**Targeted negative-mode metabolite panel of thymus from 3-month-old male C57BL/6N mice**

Thymus was collected from young adult male C57BL/6NCrl mice and snap-frozen. Polar metabolites were extracted in cold methanol and measured against a fixed library by targeted triple-quadrupole LC-MS/MS in negative ion mode. The thymus is where T cells mature; it is packed with dividing thymocytes and shrinks with age.

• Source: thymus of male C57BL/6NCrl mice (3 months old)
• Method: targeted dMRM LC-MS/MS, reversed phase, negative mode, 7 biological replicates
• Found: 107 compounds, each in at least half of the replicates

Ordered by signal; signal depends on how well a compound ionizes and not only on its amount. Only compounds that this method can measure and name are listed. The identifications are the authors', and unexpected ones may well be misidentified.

| Rank | Metabolite |
| --- | --- |
| 1 | Malic acid |
| 2 | AMP or dGMP |
| 3 | Glutamic acid |
| 4 | Aspartic acid |
| 5 | Glutathione |
| 6 | Glutathione disulfide |
| 7 | UMP |
| 8 | Taurine |
| 9 | Succinic acid |
| 10 | UDP-glucose or UDP-galactose |
| 11 | Glycerol 3-phosphate |
| 12 | Citric acid or Isocitric acid |
| 13 | Phosphoethanolamine |
| 14 | UDP-N-acetylglucosamine |
| 15 | NAD+ |
| 16 | CMP |
| 17 | Lactic acid |
| 18 | Citramalic acid or 2-Hydroxyglutaric acid |
| 19 | dGTP or ATP |
| 20 | Uric acid |
| 21 | myo-Inositol |
| 22 | dGDP or ADP |
| 23 | Pantothenic acid |
| 24 | Phenylalanine |
| 25 | N-Acetylglucosamine 6-phosphate or N-Acetylglucosamine 1-phosphate |
| 26 | IMP |
| 27 | Sedoheptulose 7-phosphate |
| 28 | UTP |
| 29 | Uridine |
| 30 | 2-Aminoadipic acid |
| 31 | 3-Hydroxybutyric acid |
| 32 | Creatine |
| 33 | Aconitic acid |
| 34 | Xanthine |
| 35 | Malonic acid |
| 36 | Tryptophan |
| 37 | UDP |
| 38 | Hypoxanthine |
| 39 | CDP |
| 40 | 5'-Methylthioadenosine |
| 41 | Tyrosine |
| 42 | Methionine |
| 43 | dTDP |
| 44 | Glucose 1-phosphate or Glucose 6-phosphate or Fructose 6-phosphate |
| 45 | cAMP |
| 46 | 2-Phosphoglyceric acid |
| 47 | Glutamine |
| 48 | dTTP |
| 49 | Carnitine |
| 50 | dCMP |
| 51 | Threonine |
| 52 | Deoxyribose 5-phosphate |
| 53 | IDP |
| 54 | S-Adenosylhomocysteine |
| 55 | 2-Isopropylmalic acid |
| 56 | Serine |
| 57 | Carbamoylaspartic acid |
| 58 | ITP |
| 59 | dAMP |
| 60 | 4-Hydroxyglutamic acid |
| 61 | Sphinganine |
| 62 | Galactonic acid or Gluconic acid |
| 63 | Phosphoserine |
| 64 | Adipic acid or Methylglutaric acid or 2,2-Dimethylsuccinic acid |
| 65 | Ketoleucine |
| 66 | Itaconic acid |
| 67 | Ribose 5-phosphate or Xylulose 5-phosphate or Arabinose 5-phosphate |
| 68 | Quinolinic acid |
| 69 | Salicylic acid |
| 70 | Adenylosuccinic acid |
| 71 | Uracil |
| 72 | dADP |
| 73 | CTP |
| 74 | Adenine |
| 75 | Asparagine |
| 76 | Guanine |
| 77 | Mannose or Sorbose |
| 78 | Allantoin |
| 79 | dATP |
| 80 | gamma-Glutamylcysteine |
| 81 | Xanthosine |
| 82 | Glyceric acid |
| 83 | trans-4-Hydroxyproline |
| 84 | Pyruvic acid |
| 85 | Citrulline |
| 86 | Maleic acid |
| 87 | GDP |
| 88 | Histidine |
| 89 | Cystathionine |
| 90 | Deoxyuridine |
| 91 | Thymine |
| 92 | Proline |
| 93 | FAD |
| 94 | Arginine |
| 95 | NADP+ |
| 96 | dCTP |
| 97 | Argininosuccinic acid |
| 98 | Glucoheptonic acid |
| 99 | Leucine or Isoleucine |
| 100 | GTP |
| 101 | Kynurenine |
| 102 | Pyridoxal 5'-phosphate |
| 103 | Nicotinic acid mononucleotide |
| 104 | Dihydroorotic acid |
| 105 | dUTP |
| 106 | Phosphocreatine |
| 107 | NADPH |

Pyrimidine and purine nucleotides are well represented, including UMP, CMP, UTP and the DNA precursors dTTP, dTDP, dAMP and dCMP. This fits a tissue dominated by rapidly proliferating lymphocytes.